LOC_Os12g29760 (Oxidoreductase, aldo/keto reductase family protein, expressed) in Oryza sativa

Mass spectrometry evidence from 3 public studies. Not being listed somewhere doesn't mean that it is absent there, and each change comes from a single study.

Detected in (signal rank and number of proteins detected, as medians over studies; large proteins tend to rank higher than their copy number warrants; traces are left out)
  leaf	rank 1200 of 4500 (2 studies, 850 to 1600)
  leaf (Oryza sativa with Magnaporthe oryzae)	rank 1600 of 2300 (1 study)
  shoot (Oryza sativa with Rhizoctonia solani)	rank 2400 of 4300 (1 study)
  shoot	rank 2500 of 4300 (1 study)